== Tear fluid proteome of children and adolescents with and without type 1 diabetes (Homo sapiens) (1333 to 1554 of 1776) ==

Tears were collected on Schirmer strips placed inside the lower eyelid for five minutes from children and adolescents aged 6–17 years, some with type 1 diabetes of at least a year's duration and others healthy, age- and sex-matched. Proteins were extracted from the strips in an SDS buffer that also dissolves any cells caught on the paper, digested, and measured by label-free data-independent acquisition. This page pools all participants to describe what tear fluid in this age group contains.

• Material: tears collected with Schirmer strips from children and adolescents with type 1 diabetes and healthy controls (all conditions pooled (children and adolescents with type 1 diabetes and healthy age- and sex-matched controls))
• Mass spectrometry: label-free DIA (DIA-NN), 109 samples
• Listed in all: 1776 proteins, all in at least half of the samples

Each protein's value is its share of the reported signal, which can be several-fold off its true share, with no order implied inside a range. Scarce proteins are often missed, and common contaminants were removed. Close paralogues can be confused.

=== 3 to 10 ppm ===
Symbol	Accession	Protein
A2ML1	A8K2U0	Alpha-2-macroglobulin-like protein 1
ABRAXAS2	Q15018	BRISC complex subunit Abraxas 2
ACP3	P15309	Prostatic acid phosphatase
ACTR1A	P61163	Alpha-centractin
ADPRS	Q9NX46	ADP-ribosylhydrolase ARH3
AHCYL2	Q96HN2	Adenosylhomocysteinase 3
AHSA1	O95433	Activator of 90 kDa heat shock protein ATPase homolog 1
AKR1B10	O60218	Aldo-keto reductase family 1 member B10
AKR1C1	Q04828	Aldo-keto reductase family 1 member C1
ALCAM	Q13740	CD166 antigen
ALDH1L2	Q3SY69	Mitochondrial 10-formyltetrahydrofolate dehydrogenase
ALYREF	Q86V81	THO complex subunit 4
ANXA9	O76027	Annexin A9
AP1S1	P61966	AP-1 complex subunit sigma-1A
AP2A2	O94973	AP-2 complex subunit alpha-2
APCS	P02743	Serum amyloid P-component
APMAP	Q9HDC9	Adipocyte plasma membrane-associated protein
APOL2	Q9BQE5	Apolipoprotein L2
ASMTL	O95671	Probable bifunctional dTTP/UTP pyrophosphatase/methyltransferase protein
ASPH	Q12797	Aspartyl/asparaginyl beta-hydroxylase
ATP5F1C	P36542	ATP synthase F(1) complex subunit gamma, mitochondrial
ATP5MK	Q96IX5	ATP synthase F(0) complex subunit k, mitochondrial
ATP6V1C1	P21283	V-type proton ATPase subunit C 1
BAX	Q07812	Apoptosis regulator BAX
BIN3	Q9NQY0	Bridging integrator 3
BPI	P17213	Bactericidal permeability-increasing protein
BTF3	P20290	Transcription factor BTF3
C1QB	P02746	Complement C1q subcomponent subunit B
C1R	P00736	Complement C1r subcomponent
C1S	P09871	Complement C1s subcomponent
C8B	P07358	Complement component C8 beta chain
C8G	P07360	Complement component C8 gamma chain
CAMK1D	Q8IU85	Calcium/calmodulin-dependent protein kinase type 1D
CFD	P00746	Complement factor D
CHKB	Q9Y259	Choline/ethanolamine kinase
CIAPIN1	Q6FI81	Anamorsin
CKB	P12277	Creatine kinase B-type
CNBP	P62633	CCHC-type zinc finger nucleic acid binding protein
CNP	P09543	2',3'-cyclic-nucleotide 3'-phosphodiesterase
COL1A1	P02452	Collagen alpha-1(I) chain
COPS7A	Q9UBW8	COP9 signalosome complex subunit 7a
CORO1C	Q9ULV4	Coronin-1C
CPNE1	Q99829	Copine-1
CSDE1	O75534	Cold shock domain-containing protein E1
CSE1L	P55060	Exportin-2
CSK	P41240	Tyrosine-protein kinase CSK
CSNK2A1	P68400	Casein kinase II subunit alpha
CTNND1	O60716	Catenin delta-1
CTSA	P10619	Lysosomal protective protein
CTSF	Q9UBX1	Cathepsin F
CUL3	Q13618	Cullin-3
CUL5	Q93034	Cullin-5
CYB5R1	Q9UHQ9	NADH-cytochrome b5 reductase 1
DERA	Q9Y315	Deoxyribose-phosphate aldolase
DHRS9	Q9BPW9	Dehydrogenase/reductase SDR family member 9
DHX9	Q08211	ATP-dependent RNA helicase A
DLD	P09622	Dihydrolipoyl dehydrogenase, mitochondrial
DLGAP4	Q9Y2H0	Disks large-associated protein 4
DNAJB11	Q9UBS4	DnaJ homolog subfamily B member 11
DNAJC7	Q99615	DnaJ homolog subfamily C member 7
DYNLL1/DYNLL2	P63167	Dynein light chain 1, cytoplasmic
ECHS1	P30084	Enoyl-CoA hydratase, mitochondrial
EHD3	Q9NZN3	EH domain-containing protein 3
EHD4	Q9H223	EH domain-containing protein 4
EIF2S2	P20042	Eukaryotic translation initiation factor 2 subunit 2
EIF3CL/EIF3C	B5ME19	Eukaryotic translation initiation factor 3 subunit C-like protein
EIF3D	O15371	Eukaryotic translation initiation factor 3 subunit D
ERP29	P30040	Endoplasmic reticulum resident protein 29
FAM98C	Q17RN3	Protein FAM98C
FN3KRP	Q9HA64	Ketosamine-3-kinase
FOLH1	Q04609	Glutamate carboxypeptidase 2
G3BP1	Q13283	Ras GTPase-activating protein-binding protein 1
GALNT4	Q8N4A0	Polypeptide N-acetylgalactosaminyltransferase 4
GALT	P07902	Galactose-1-phosphate uridylyltransferase
GAS6	Q14393	Growth arrest-specific protein 6
GBA1	P04062	Lysosomal acid glucosylceramidase
GNB2/GNB4	P62879	Guanine nucleotide-binding protein G(I)/G(S)/G(T) subunit beta-2
GNG12	Q9UBI6	Guanine nucleotide-binding protein G(I)/G(S)/G(O) subunit gamma-12
GSTA2	P09210	Glutathione S-transferase A2
GSTT1	P30711	Glutathione S-transferase theta-1
GUK1	Q16774	Guanylate kinase
H1-10	Q92522	Histone H1.10
H6PD	O95479	GDH/6PGL endoplasmic bifunctional protein
HM13	Q8TCT9	Signal peptide peptidase
HNRNPF	P52597	Heterogeneous nuclear ribonucleoprotein F
HNRNPH1/HNRNPH2	P31943	Heterogeneous nuclear ribonucleoprotein H
HPRT1	P00492	Hypoxanthine-guanine phosphoribosyltransferase
HSD17B10	Q99714	3-hydroxyacyl-CoA dehydrogenase type-2
HYDIN	Q4G0P3	Hydrocephalus-inducing protein homolog
IARS1	P41252	Isoleucine--tRNA ligase, cytoplasmic
IDE	P14735	Insulin-degrading enzyme
IDH2	P48735	Isocitrate dehydrogenase [NADP], mitochondrial
IFI30	P13284	Gamma-interferon-inducible lysosomal thiol reductase
ILF2	Q12905	Interleukin enhancer-binding factor 2
ILF3	Q12906	Interleukin enhancer-binding factor 3
IMPACT	Q9P2X3	Protein IMPACT
INPP1	P49441	Inositol polyphosphate 1-phosphatase
IPO7	O95373	Importin-7
IRF3	Q14653	Interferon regulatory factor 3
ISOC1	Q96CN7	Isochorismatase domain-containing protein 1
IVL	P07476	Involucrin
KIF13B	Q9NQT8	Kinesin-like protein KIF13B
KPNA6	O60684	Importin subunit alpha-7
LANCL2	Q9NS86	LanC-like protein 2
LARS1	Q9P2J5	Leucine--tRNA ligase, cytoplasmic
LMNB1	P20700	Lamin-B1
LMNB2	Q03252	Lamin-B2
LRPPRC	P42704	Leucine-rich PPR motif-containing protein, mitochondrial
LRRFIP1	Q32MZ4	Leucine-rich repeat flightless-interacting protein 1
LSAMP	Q13449	Limbic system-associated membrane protein
LYPLAL1	Q5VWZ2	Lysophospholipase-like protein 1
MAN2A1	Q16706	Alpha-mannosidase 2
MAP4	P27816	Microtubule-associated protein 4
MAPK13	O15264	Mitogen-activated protein kinase 13
MARCKS	P29966	Myristoylated alanine-rich C-kinase substrate
MAT2B	Q9NZL9	Methionine adenosyltransferase 2 subunit beta
MFN1	Q8IWA4	Mitofusin-1
MOB1B/MOB1A	Q7L9L4	MOB kinase activator 1B
MVK	Q03426	Mevalonate kinase
NADSYN1	Q6IA69	Glutamine-dependent NAD(+) synthetase
NAGA	P17050	Alpha-N-acetylgalactosaminidase
NAGLU	P54802	Alpha-N-acetylglucosaminidase
NAPA	P54920	Alpha-soluble NSF attachment protein
NCK1	P16333	SH2/SH3 adapter protein NCK1
NCKAP1	Q9Y2A7	Nck-associated protein 1
NFKB2	Q00653	Nuclear factor NF-kappa-B p100 subunit
NPEPL1	Q8NDH3	Probable aminopeptidase NPEPL1
NUCKS1	Q9H1E3	Nuclear ubiquitous casein and cyclin-dependent kinase substrate 1
NUDT3	O95989	Diphosphoinositol polyphosphate phosphohydrolase 1
NXN	Q6DKJ4	Nucleoredoxin
OAF	Q86UD1	Out at first protein homolog
OARD1	Q9Y530	ADP-ribose glycohydrolase OARD1
OGFR	Q9NZT2	Opioid growth factor receptor
ORM2	P19652	Alpha-1-acid glycoprotein 2
OSTF1	Q92882	Osteoclast-stimulating factor 1
PAIP1	Q9H074	Polyadenylate-binding protein-interacting protein 1
PAK1	Q13153	Serine/threonine-protein kinase PAK 1
PCBD1	P61457	Pterin-4-alpha-carbinolamine dehydratase
PCMT1	P22061	Protein-L-isoaspartate(D-aspartate) O-methyltransferase
PCNA	P12004	Proliferating cell nuclear antigen
PDAP1	Q13442	28 kDa heat- and acid-stable phosphoprotein
PGGT1B	P53609	Geranylgeranyl transferase type-1 subunit beta
PHB1	P35232	Prohibitin 1
PIN4	Q9Y237	Peptidyl-prolyl cis-trans isomerase NIMA-interacting 4
PIP4K2C	Q8TBX8	Phosphatidylinositol 5-phosphate 4-kinase type-2 gamma
PIR	O00625	Pirin
PLAA	Q9Y263	Phospholipase A-2-activating protein
PLEKHF2	Q9H8W4	Pleckstrin homology domain-containing family F member 2
PRMT5	O14744	Protein arginine N-methyltransferase 5
PSAT1	Q9Y617	Phosphoserine aminotransferase
PSCA	O43653	Prostate stem cell antigen
PSMD5	Q16401	26S proteasome non-ATPase regulatory subunit 5
PSMD9	O00233	26S proteasome non-ATPase regulatory subunit 9
PURA	Q00577	Transcriptional activator protein Pur-alpha
PYM1	Q9BRP8	Partner of Y14 and mago
RAB18	Q9NP72	Ras-related protein Rab-18
RAB27A	P51159	Ras-related protein Rab-27A
RASAL1	O95294	RasGAP-activating-like protein 1
RBM8A	Q9Y5S9	RNA-binding protein 8A
RBP1	P09455	Retinol-binding protein 1
REEP5	Q00765	Receptor expression-enhancing protein 5
ROCK1	Q13464	Rho-associated protein kinase 1
RPL35	P42766	Large ribosomal subunit protein uL29
RPL36A/RPL36AL	P83881	Large ribosomal subunit protein eL42
RRBP1	Q9P2E9	Ribosome-binding protein 1
RTN3	O95197	Reticulon-3
RUVBL2	Q9Y230	RuvB-like 2
SAA4	P35542	Serum amyloid A-4 protein
SBDS	Q9Y3A5	Ribosome maturation protein SBDS
SDHA	P31040	Succinate dehydrogenase [ubiquinone] flavoprotein subunit, mitochondrial
SEC61B	P60468	Protein transport protein Sec61 subunit beta
SERPINA6	P08185	Corticosteroid-binding globulin
SLC14A1	Q13336	Urea transporter 1
SLC25A24	Q6NUK1	Mitochondrial adenyl nucleotide antiporter SLC25A24
SLIT3	O75094	Slit homolog 3 protein
SNRPD3	P62318	Small nuclear ribonucleoprotein Sm D3
SNX9	Q9Y5X1	Sorting nexin-9
SRSF1	Q07955	Serine/arginine-rich splicing factor 1
SRSF3	P84103	Serine/arginine-rich splicing factor 3
SSR1	P43307	Translocon-associated protein subunit alpha
STK10/SLK	O94804	Serine/threonine-protein kinase 10
SUB1	P53999	Activated RNA polymerase II transcriptional coactivator p15
SULF2	Q8IWU5	Extracellular sulfatase Sulf-2
SYPL1	Q16563	Synaptophysin-like protein 1
TAF15	Q92804	TATA-binding protein-associated factor 2N
TECR	Q9NZ01	Very-long-chain enoyl-CoA reductase
TFF1	P04155	Trefoil factor 1
TFG	Q92734	Protein TFG
TGFBI	Q15582	Transforming growth factor-beta-induced protein ig-h3
TINAGL1	Q9GZM7	Tubulointerstitial nephritis antigen-like
TJP1	Q07157	Tight junction protein 1
TLR2	O60603	Toll-like receptor 2
TMED10	P49755	Transmembrane emp24 domain-containing protein 10
TMED7	Q9Y3B3	Transmembrane emp24 domain-containing protein 7
TMEM205	Q6UW68	Transmembrane protein 205
TMOD3	Q9NYL9	Tropomodulin-3
TMPO	P42166	Lamina-associated polypeptide 2, isoform alpha
TNFAIP2	Q03169	Tumor necrosis factor alpha-induced protein 2
TNFAIP8	O95379	Tumor necrosis factor alpha-induced protein 8
TOLLIP	Q9H0E2	Toll-interacting protein
TOM1	O60784	Target of Myb1 membrane trafficking protein
TOR1B	O14657	Torsin-1B
TPK1	Q9H3S4	Thiamine pyrophosphokinase 1
TPMT	P51580	Thiopurine S-methyltransferase
TPP2	P29144	Tripeptidyl-peptidase 2
UBA3	Q8TBC4	NEDD8-activating enzyme E1 catalytic subunit
UBE2I	P63279	SUMO-conjugating enzyme UBC9
UBXN6	Q9BZV1	UBX domain-containing protein 6
UFM1	P61960	Ubiquitin-fold modifier 1
UMPS	P11172	Uridine 5'-monophosphate synthase
UNC45A	Q9H3U1	Protein unc-45 homolog A
UQCRC2	P22695	Cytochrome b-c1 complex subunit 2, mitochondrial
USP9X	Q93008	Ubiquitin carboxyl-terminal hydrolase 9X
VAMP8	Q9BV40	Vesicle-associated membrane protein 8
VAPA	Q9P0L0	Vesicle-associated membrane protein-associated protein A
VPS13C	Q709C8	Intermembrane lipid transfer protein VPS13C
VPS36	Q86VN1	Vacuolar protein-sorting-associated protein 36
VPS4A	Q9UN37	Vacuolar protein sorting-associated protein 4A
WFDC2	Q14508	WAP four-disulfide core domain protein 2
XPO1	O14980	Exportin-1
XYLT1	Q86Y38	Xylosyltransferase 1
YKT6	O15498	Synaptobrevin homolog YKT6